**Arabidopsis thaliana At3g44190, FAD/NAD(P)-binding oxidoreductase family protein**

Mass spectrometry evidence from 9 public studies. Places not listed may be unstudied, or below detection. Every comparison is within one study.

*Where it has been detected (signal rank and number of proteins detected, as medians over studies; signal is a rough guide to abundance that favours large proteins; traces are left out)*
root  no. 1500 of 7100 (4 studies, 960 to 2000)
seedling  no. 3200 of 5400 (3 studies, 2600 to 3200)

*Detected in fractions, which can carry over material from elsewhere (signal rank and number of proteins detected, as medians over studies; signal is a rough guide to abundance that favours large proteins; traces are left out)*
cultured cells, clathrin-coated vesicles  no. 1000 of 3400 (1 study)
root, plasma membrane  no. 1300 of 4800 (1 study)

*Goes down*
10 mM KNO3 vs 1 mM KNO3, in Col-0 wild type — roots of 11-day-old Arabidopsis thaliana seedlings — 1.6x (n=4)

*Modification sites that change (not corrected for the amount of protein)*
K210 ubiquitination (K-ε-GG) (AT3G44190): dexamethasone (10 µM, 6 h, VND7 induction) vs mock, in VND7-VP16-GR line — 10-day-old Arabidopsis thaliana seedlings — 2x higher (n=4)